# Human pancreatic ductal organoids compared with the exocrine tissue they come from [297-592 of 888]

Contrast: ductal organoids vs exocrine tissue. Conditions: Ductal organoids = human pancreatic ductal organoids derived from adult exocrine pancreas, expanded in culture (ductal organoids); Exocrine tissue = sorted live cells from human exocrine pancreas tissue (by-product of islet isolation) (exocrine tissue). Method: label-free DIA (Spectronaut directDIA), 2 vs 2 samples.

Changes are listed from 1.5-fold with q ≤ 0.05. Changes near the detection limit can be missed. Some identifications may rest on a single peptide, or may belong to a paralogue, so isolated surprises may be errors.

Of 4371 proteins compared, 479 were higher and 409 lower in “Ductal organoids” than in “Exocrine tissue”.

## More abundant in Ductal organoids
Symbol	Accession	Protein	Fold change
OAT	P04181	Ornithine aminotransferase, mitochondrial	5.4x
ABCD3	P28288	ATP-binding cassette sub-family D member 3	5.3x
MCM6	Q14566	DNA replication licensing factor MCM6	5.3x
LGALS4	P56470	Galectin-4	5.2x
QSOX1	O00391	Sulfhydryl oxidase 1	5.2x
CPOX	P36551	Oxygen-dependent coproporphyrinogen-III oxidase, mitochondrial	5.2x
ARHGEF16	Q5VV41	Rho guanine nucleotide exchange factor 16	5.2x
SLC1A5	Q15758	Neutral amino acid transporter B(0)	5.2x
HSPA4L	O95757	Heat shock 70 kDa protein 4L	5.2x
PLCB3	Q01970	1-phosphatidylinositol 4,5-bisphosphate phosphodiesterase beta-3	5.2x
DPYSL2	Q16555	Dihydropyrimidinase-related protein 2	5.2x
DHCR7	Q9UBM7	7-dehydrocholesterol reductase	5.2x
AGPS	O00116	Alkyldihydroxyacetonephosphate synthase, peroxisomal	5.1x
SERPINB1	P30740	Leukocyte elastase inhibitor	5.1x
CTPS1	P17812	CTP synthase 1	5.1x
STMN1	P16949	Stathmin	5x
TMT1B	Q6UX53	Thiol S-methyltransferase TMT1B	4.9x
ALDOA	P04075	Fructose-bisphosphate aldolase A	4.9x
BUB1B	O60566	Mitotic checkpoint serine/threonine-protein kinase BUB1 beta	4.9x
NHSL3	Q9P206	NHS-like protein 3	4.9x
EPPK1	P58107	Epiplakin	4.9x
BAX	Q07812	Apoptosis regulator BAX	4.9x
NDRG1	Q92597	Protein NDRG1	4.9x
MANBA	O00462	Beta-mannosidase	4.8x
BSG	P35613	Basigin	4.8x
LAD1	O00515	Ladinin-1	4.8x
MCM2	P49736	DNA replication licensing factor MCM2	4.7x
CHORDC1	Q9UHD1	Cysteine and histidine-rich domain-containing protein 1	4.7x
GLRX5	Q86SX6	Glutaredoxin-related protein 5, mitochondrial	4.6x
GSTP1	P09211	Glutathione S-transferase P	4.6x
MAP2K3	P46734	Dual specificity mitogen-activated protein kinase kinase 3	4.5x
ACAD10	Q6JQN1	Acyl-CoA dehydrogenase family member 10	4.5x
FEN1	P39748	Flap endonuclease 1	4.5x
UGDH	O60701	UDP-glucose 6-dehydrogenase	4.5x
MIF	P14174	Macrophage migration inhibitory factor	4.4x
DAP3	P51398	Small ribosomal subunit protein mS29	4.4x
ERO1A	Q96HE7	ERO1-like protein alpha	4.3x
ADIRF	Q15847	Adipogenesis regulatory factor	4.3x
MRPL37	Q9BZE1	Large ribosomal subunit protein mL37	4.3x
CLIC1	O00299	Chloride intracellular channel protein 1	4.3x
PARP4	Q9UKK3	Protein mono-ADP-ribosyltransferase PARP4	4.3x
PABPC1	P11940	Polyadenylate-binding protein 1	4.3x
MAOB	P27338	Amine oxidase [flavin-containing] B	4.2x
ACOX1	Q15067	Peroxisomal acyl-coenzyme A oxidase 1	4.2x
GNPAT	O15228	Dihydroxyacetone phosphate acyltransferase	4.2x
KIAA1217	Q5T5P2	Sickle tail protein homolog	4.2x
VILL	O15195	Villin-like protein	4.2x
ITPR3	Q14573	Inositol 1,4,5-trisphosphate-gated calcium channel ITPR3	4.2x
AKR7A3	O95154	Aldo-keto reductase family 7 member A3	4.1x
DTYMK	P23919	Thymidylate kinase	4.1x
LGALS3	P17931	Galectin-3	4.1x
TFB2M	Q9H5Q4	Dimethyladenosine transferase 2, mitochondrial	4.1x
MRPL12	P52815	Large ribosomal subunit protein bL12m	4.1x
CRIP1	P50238	Cysteine-rich protein 1	4.1x
UQCRFS1	P47985	Cytochrome b-c1 complex subunit Rieske, mitochondrial	4x
FSCN1	Q16658	Fascin	4x
RPS6KA1	Q15418	Ribosomal protein S6 kinase alpha-1	4x
SRSF11	Q05519	Serine/arginine-rich splicing factor 11	4x
RAPH1	Q70E73	Ras-associated and pleckstrin homology domains-containing protein 1	3.9x
TRAP1	Q12931	Heat shock protein 75 kDa, mitochondrial	3.9x
DNAJB1	P25685	DnaJ homolog subfamily B member 1	3.9x
MICU1	Q9BPX6	Calcium uptake protein 1, mitochondrial	3.8x
AACS	Q86V21	Acetoacetyl-CoA synthetase	3.8x
FAM162A	Q96A26	Protein FAM162A	3.8x
GALNT3	Q14435	Polypeptide N-acetylgalactosaminyltransferase 3	3.8x
ALDH2	P05091	Aldehyde dehydrogenase, mitochondrial	3.8x
DCTPP1	Q9H773	dCTP pyrophosphatase 1	3.8x
OCIAD2	Q56VL3	OCIA domain-containing protein 2	3.7x
TXNRD1	Q16881	Thioredoxin reductase 1, cytoplasmic	3.7x
PNO1	Q9NRX1	RNA-binding protein PNO1	3.7x
ACYP1	P07311	Acylphosphatase-1	3.7x
LAMP1	P11279	Lysosome-associated membrane glycoprotein 1	3.7x
PAICS	P22234	Bifunctional phosphoribosylaminoimidazole carboxylase/phosphoribosylaminoimidazole succinocarboxamide synthetase	3.7x
SHMT2	P34897	Serine hydroxymethyltransferase, mitochondrial	3.7x
GPI	P06744	Glucose-6-phosphate isomerase	3.6x
PAK1	Q13153	Serine/threonine-protein kinase PAK 1	3.6x
RAB27B	O00194	Ras-related protein Rab-27B	3.6x
GNPDA2	Q8TDQ7	Glucosamine-6-phosphate deaminase 2	3.6x
LIMA1	Q9UHB6	LIM domain and actin-binding protein 1	3.6x
ACSL3	O95573	Fatty acid CoA ligase Acsl3	3.6x
MRPL2	Q5T653	Large ribosomal subunit protein uL2m	3.6x
ACSL4	O60488	Long-chain-fatty-acid--CoA ligase 4	3.6x
SARG	Q9BW04	Specifically androgen-regulated gene protein	3.5x
TESC	Q96BS2	Calcineurin B homologous protein 3	3.4x
GOLM1	Q8NBJ4	Golgi membrane protein 1	3.4x
CTBS	Q01459	Di-N-acetylchitobiase	3.4x
MRPS28	Q9Y2Q9	Small ribosomal subunit protein bS1m	3.4x
ERG28	Q9UKR5	Ergosterol biosynthetic protein 28 homolog	3.3x

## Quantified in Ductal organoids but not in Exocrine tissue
Gene name	Accession	Name	Replicates detected
NDUFA3	O95167	NADH dehydrogenase [ubiquinone] 1 alpha subcomplex subunit 3	2/2
TSPAN1	O60635	Tetraspanin-1	2/2
SDCBP2	Q9H190	Syntenin-2	2/2
CD164	Q04900	Sialomucin core protein 24	2/2
BACE2	Q9Y5Z0	Beta-secretase 2	2/2
KLK6	Q92876	Kallikrein-6	2/2
SLC9A3	P48764	Sodium/hydrogen exchanger 3	2/2
C1GALT1	Q9NS00	Glycoprotein-N-acetylgalactosamine 3-beta-galactosyltransferase 1	2/2
TFF3	Q07654	Trefoil factor 3	2/2
RTKN	Q9BST9	Rhotekin	2/2
PPFIBP2	Q8ND30	Liprin-beta-2	2/2
GCAT	O75600	2-amino-3-ketobutyrate coenzyme A ligase, mitochondrial	2/2
SLC7A5	Q01650	Large neutral amino acids transporter small subunit 1	2/2
TUBGCP4	Q9UGJ1	Gamma-tubulin complex component 4	2/2
DPY19L1	Q2PZI1	Protein C-mannosyl-transferase DPY19L1	2/2
IL1RN	P18510	Interleukin-1 receptor antagonist protein	2/2
NOP10	Q9NPE3	H/ACA ribonucleoprotein complex subunit 3	2/2
RPS27A	P62979	Ubiquitin-ribosomal protein eS31 fusion protein	2/2
AQP5	P55064	Aquaporin-5	2/2
SCOC	Q9UIL1	Short coiled-coil protein	2/2
SLC44A4	Q53GD3	Choline transporter-like protein 4	2/2
CHPT1	Q8WUD6	Cholinephosphotransferase 1	2/2
TACC2	O95359	Transforming acidic coiled-coil-containing protein 2	2/2
TRABD	Q9H4I3	TraB domain-containing protein	2/2
MTFP1	Q9UDX5	Mitochondrial fission process protein 1	2/2
KDF1	Q8NAX2	Keratinocyte differentiation factor 1	2/2
VKORC1	Q9BQB6	Vitamin K epoxide reductase complex subunit 1	2/2
GGCX	P38435	Vitamin K-dependent gamma-carboxylase	2/2
MAPKAPK2	P49137	MAP kinase-activated protein kinase 2	2/2
IMUP	Q9GZP8	Immortalization up-regulated protein	2/2
MYL12A	P19105	Myosin regulatory light chain 12A	2/2
NCAPD2	Q15021	Condensin complex subunit 1	2/2
DNAJC19	Q96DA6	Mitochondrial import inner membrane translocase subunit TIM14	2/2
ARHGEF6	Q15052	Rho guanine nucleotide exchange factor 6	2/2
C1GALT1C1	Q96EU7	C1GALT1-specific chaperone 1	2/2
ARL6IP6	Q8N6S5	ADP-ribosylation factor-like protein 6-interacting protein 6	2/2
PRNP	P04156	Major prion protein	2/2
BCL2L14	Q9BZR8	Apoptosis facilitator Bcl-2-like protein 14	2/2
CHMP7	Q8WUX9	Charged multivesicular body protein 7	2/2
PLA2G2A	P14555	Phospholipase A2, membrane associated	2/2
DHRSX	Q8N5I4	Polyprenol dehydrogenase	2/2
OSBPL3	Q9H4L5	Oxysterol-binding protein-related protein 3	2/2
WDR45B	Q5MNZ6	WD repeat domain phosphoinositide-interacting protein 3	2/2
FAT3	Q8TDW7	Protocadherin Fat 3	2/2
GKN1	Q9NS71	Gastrokine-1	2/2
EIF4E2	O60573	Eukaryotic translation initiation factor 4E type 2	2/2
SMPD3	Q9NY59	Sphingomyelin phosphodiesterase 3	2/2
ASAP2	O43150	Arf-GAP with SH3 domain, ANK repeat and PH domain-containing protein 2	2/2
MYL12B	O14950	Myosin regulatory light chain 12B	2/2
POP7	O75817	Ribonuclease P protein subunit p20	2/2
KIF1C	O43896	Kinesin-like protein KIF1C	2/2
EMC10	Q5UCC4	ER membrane protein complex subunit 10	2/2
INPP4B	O15327	Inositol polyphosphate 4-phosphatase type II	2/2
CLDN7	O95471	Claudin-7	2/2
SLX9	Q9NSI2	Ribosome biogenesis protein SLX9 homolog	2/2
SRXN1	Q9BYN0	Sulfiredoxin-1	2/2
QRICH1	Q2TAL8	Transcriptional regulator QRICH1	2/2
CRABP2	P29373	Cellular retinoic acid-binding protein 2	2/2
MINPP1	Q9UNW1	Multiple inositol polyphosphate phosphatase 1	2/2
HSP90AA4P	Q58FG1	Putative heat shock protein HSP 90-alpha A4	2/2
SFT2D1	Q8WV19	Vesicle transport protein SFT2A	2/2
NFATC2IP	Q8NCF5	NFATC2-interacting protein	2/2
ITSN1	Q15811	Intersectin-1	2/2
TFB1M	Q8WVM0	Dimethyladenosine transferase 1, mitochondrial	2/2
OTULIN	Q96BN8	Ubiquitin thioesterase otulin	2/2
GSTA4	O15217	Glutathione S-transferase A4	2/2
PRTFDC1	Q9NRG1	Phosphoribosyltransferase domain-containing protein 1	2/2
TFCP2	Q12800	Alpha-globin transcription factor CP2	2/2
RABIF	P47224	Guanine nucleotide exchange factor MSS4	2/2
COX19	Q49B96	Cytochrome c oxidase assembly protein COX19	2/2
TXNIP	Q9H3M7	Thioredoxin-interacting protein	2/2
MFN1	Q8IWA4	Mitofusin-1	2/2
LAMB3	Q13751	Laminin subunit beta-3	2/2
PSENEN	Q9NZ42	Gamma-secretase subunit PEN-2	2/2
SELENOI	Q9C0D9	Ethanolaminephosphotransferase 1	2/2
XPNPEP3	Q9NQH7	Xaa-Pro aminopeptidase 3	2/2
OASL	Q15646	2'-5'-oligoadenylate synthase-like protein	2/2
EFNB1	P98172	Ephrin-B1	2/2
GFM2	Q969S9	Ribosome-releasing factor 2, mitochondrial	2/2
PLD1	Q13393	Phospholipase D1	2/2
PSAPL1	Q6NUJ1	Proactivator polypeptide-like 1	2/2
SLC4A7	Q9Y6M7	Sodium bicarbonate cotransporter 3	2/2
SCIN	Q9Y6U3	Scinderin	2/2
ABHD6	Q9BV23	Monoacylglycerol lipase ABHD6	2/2
RPP38	P78345	Ribonuclease P protein subunit p38	2/2
PIGU	Q9H490	GPI-anchor transamidase component PIGU	2/2
TRIM16	O95361	Tripartite motif-containing protein 16	2/2
SMIM15	Q7Z3B0	Small integral membrane protein 15	2/2
LGALS7	P47929	Galectin-7	2/2

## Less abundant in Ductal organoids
Gene name	Protein id	Description	Fold change
DMD	P11532	Dystrophin	6.4x
ACP2	P11117	Lysosomal acid phosphatase	6.4x
ISYNA1	Q9NPH2	Inositol-3-phosphate synthase 1	6.3x
TRMT5	Q32P41	tRNA (guanine(37)-N(1))-methyltransferase	6.3x
OSTC	Q9NRP0	Oligosaccharyltransferase complex subunit OSTC	6.3x
PLSCR1	O15162	Phospholipid scramblase 1	6.3x
MACROH2A2	Q9P0M6	Core histone macro-H2A.2	6.3x
PALS1	Q8N3R9	Protein PALS1	6.2x
AHNAK2	Q8IVF2	Protein AHNAK2	6.1x
JMJD7	P0C870	Bifunctional peptidase and (3S)-lysyl hydroxylase JMJD7	6x
FUNDC2	Q9BWH2	FUN14 domain-containing protein 2	6x
SPCS3	P61009	Signal peptidase complex subunit 3	6x
AZGP1	P25311	Zinc-alpha-2-glycoprotein	5.9x
SOD2	P04179	Superoxide dismutase [Mn], mitochondrial	5.9x
URM1	Q9BTM9	Ubiquitin-related modifier 1	5.7x
ARHGEF10L	Q9HCE6	Rho guanine nucleotide exchange factor 10-like protein	5.7x
COPS9	Q8WXC6	COP9 signalosome complex subunit 9	5.7x
ALDH6A1	Q02252	Methylmalonate-semialdehyde/malonate-semialdehyde dehydrogenase [acylating], mitochondrial	5.6x
DDX28	Q9NUL7	Probable ATP-dependent RNA helicase DDX28	5.5x
UFC1	Q9Y3C8	Ubiquitin-fold modifier-conjugating enzyme 1	5.4x
PACS1	Q6VY07	Phosphofurin acidic cluster sorting protein 1	5.4x
PRDX4	Q13162	Peroxiredoxin-4	5.4x
EBAG9	O00559	Receptor-binding cancer antigen expressed on SiSo cells	5.3x
TPRKB	Q9Y3C4	EKC/KEOPS complex subunit TPRKB	5.3x
SYVN1	Q86TM6	E3 ubiquitin-protein ligase synoviolin	5.3x
H1-4	P10412	Histone H1.4	5.3x
HMGN4	O00479	High mobility group nucleosome-binding domain-containing protein 4	5.3x
TATDN1	Q6P1N9	Deoxyribonuclease TATDN1	5.2x
AFTPH	Q6ULP2	Aftiphilin	5.2x
SBF1	O95248	Myotubularin-related protein 5	5.2x
PDCD4	Q53EL6	Programmed cell death protein 4	5.1x
NDUFC1	O43677	NADH dehydrogenase [ubiquinone] 1 subunit C1, mitochondrial	5x
SEC11C	Q9BY50	Signal peptidase complex catalytic subunit SEC11C	5x
SLC33A1	O00400	Acetyl-coenzyme A transporter 1	5x
LANCL1	O43813	Glutathione S-transferase LANCL1	4.9x
SSR3	Q9UNL2	Translocon-associated protein subunit gamma	4.9x
MAOA	P21397	Amine oxidase [flavin-containing] A	4.8x
LMF2	Q9BU23	Lipase maturation factor 2	4.8x
SCRN1	Q12765	Secernin-1	4.7x
PURA	Q00577	Transcriptional activator protein Pur-alpha	4.7x
VIM	P08670	Vimentin	4.7x
DPP7	Q9UHL4	Dipeptidyl peptidase 2	4.7x
KBTBD11	O94819	Kelch repeat and BTB domain-containing protein 11	4.7x
SRP19	P09132	Signal recognition particle 19 kDa protein	4.7x
ALAD	P13716	Delta-aminolevulinic acid dehydratase	4.7x
TMEM205	Q6UW68	Transmembrane protein 205	4.6x
PPT1	P50897	Palmitoyl-protein thioesterase 1	4.6x
FTH1	P02794	Ferritin heavy chain	4.6x
ALG2	Q9H553	Alpha-1,3/1,6-mannosyltransferase ALG2	4.6x
DERL2	Q9GZP9	Derlin-2	4.6x
HDGFL3	Q9Y3E1	Hepatoma-derived growth factor-related protein 3	4.6x
CNBP	P62633	CCHC-type zinc finger nucleic acid binding protein	4.6x
SRPRA	P08240	Signal recognition particle receptor subunit alpha	4.6x
CWF19L1	Q69YN2	CWF19-like protein 1	4.6x
MIOS	Q9NXC5	GATOR2 complex protein MIOS	4.5x
GAA	P10253	Lysosomal alpha-glucosidase	4.5x
DAD1	P61803	Dolichyl-diphosphooligosaccharide--protein glycosyltransferase subunit DAD1	4.5x
ARHGDIB	P52566	Rho GDP-dissociation inhibitor 2	4.4x
REEP5	Q00765	Receptor expression-enhancing protein 5	4.4x
SPCS2	Q15005	Signal peptidase complex subunit 2	4.4x
ADA	P00813	Adenosine deaminase	4.4x
ODR4	Q5SWX8	Protein odr-4 homolog	4.4x
PEBP1	P30086	Phosphatidylethanolamine-binding protein 1	4.4x
RBKS	Q9H477	Ribokinase	4.4x
SFT2D3	Q587I9	Vesicle transport protein SFT2C	4.4x
XPO4	Q9C0E2	Exportin-4	4.3x
MACROD1	Q9BQ69	ADP-ribose glycohydrolase MACROD1	4.3x
TBL2	Q9Y4P3	Transducin beta-like protein 2	4.3x
BCAT1	P54687	Branched-chain-amino-acid aminotransferase, cytosolic	4.3x
BRAT1	Q6PJG6	Integrator complex assembly factor BRAT1	4.2x
GCSH	P23434	Glycine cleavage system H protein, mitochondrial	4.2x
SEL1L	Q9UBV2	Protein sel-1 homolog 1	4.2x
EPHX2	P34913	Bifunctional epoxide hydrolase 2	4.1x
IMPA2	O14732	Inositol monophosphatase 2	4.1x
HAGH	Q16775	Hydroxyacylglutathione hydrolase, mitochondrial	4.1x
HSPA13	P48723	Heat shock 70 kDa protein 13	4.1x
SSR1	P43307	Translocon-associated protein subunit alpha	4.1x
FHIT	P49789	Bis(5'-adenosyl)-triphosphatase	4.1x
SFXN2	Q96NB2	Sideroflexin-2	4.1x
OS9	Q13438	Protein OS-9	4.1x
PGRMC2	O15173	Membrane-associated progesterone receptor component 2	4x
SEC61G	P60059	Protein transport protein Sec61 subunit gamma	4x
TMEM50A	O95807	Transmembrane protein 50A	3.9x
INSR	P06213	Insulin receptor	3.9x
ACAT1	P24752	Acetyl-CoA acetyltransferase, mitochondrial	3.9x
NDRG2	Q9UN36	Protein NDRG2	3.9x
SRPRB	Q9Y5M8	Signal recognition particle receptor subunit beta	3.9x
MOGS	Q13724	Mannosyl-oligosaccharide glucosidase	3.9x

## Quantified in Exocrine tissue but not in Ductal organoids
Gene	Protein id	Description	Replicates detected
DPYD	Q12882	Dihydropyrimidine dehydrogenase [NADP(+)]	2/2
ANKRD29	Q8N6D5	Ankyrin repeat domain-containing protein 29	2/2
COCH	O43405	Cochlin	2/2
TTC14	Q96N46	Tetratricopeptide repeat protein 14	2/2
PDK2	Q15119	[Pyruvate dehydrogenase (acetyl-transferring)] kinase isozyme 2, mitochondrial	2/2
CHN2	P52757	Beta-chimaerin	2/2
CAVIN2	O95810	Caveolae-associated protein 2	2/2
ALOX5	P09917	Polyunsaturated fatty acid 5-lipoxygenase	2/2
RMDN2	Q96LZ7	Regulator of microtubule dynamics protein 2	2/2
SLC25A21	Q9BQT8	Mitochondrial 2-oxodicarboxylate carrier	2/2
CLIC2	O15247	Chloride intracellular channel protein 2	2/2
CTSL	P07711	Procathepsin L	2/2
NEXN	Q0ZGT2	Nexilin	2/2
TRIP6	Q15654	Thyroid receptor-interacting protein 6	2/2
MPP1	Q00013	55 kDa erythrocyte membrane protein	2/2
RIGI	O95786	Antiviral innate immune response receptor RIG-I	2/2
SYBU	Q9NX95	Syntabulin	2/2
OTULINL	Q9NUU6	Inactive ubiquitin thioesterase OTULINL	2/2
AS3MT	Q9HBK9	Arsenite methyltransferase	2/2
VAMP4	O75379	Vesicle-associated membrane protein 4	2/2
ADPRH	P54922	ADP-ribosylhydrolase ARH1	2/2
SLCO2A1	Q92959	Solute carrier organic anion transporter family member 2A1	2/2
NCF2	P19878	Neutrophil cytosol factor 2	2/2
ZBED1	O96006	E3 SUMO-protein ligase ZBED1	2/2
PLCB1	Q9NQ66	1-phosphatidylinositol 4,5-bisphosphate phosphodiesterase beta-1	2/2
ACSM3	Q53FZ2	Acyl-coenzyme A synthetase ACSM3, mitochondrial	2/2
SUGP1	Q8IWZ8	SURP and G-patch domain-containing protein 1	2/2
CDKN2AIPNL	Q96HQ2	CDKN2AIP N-terminal-like protein	2/2
ELMO2	Q96JJ3	Engulfment and cell motility protein 2	2/2
MKNK1	Q9BUB5	MAP kinase-interacting serine/threonine-protein kinase 1	2/2
CYP7B1	O75881	Cytochrome P450 7B1	2/2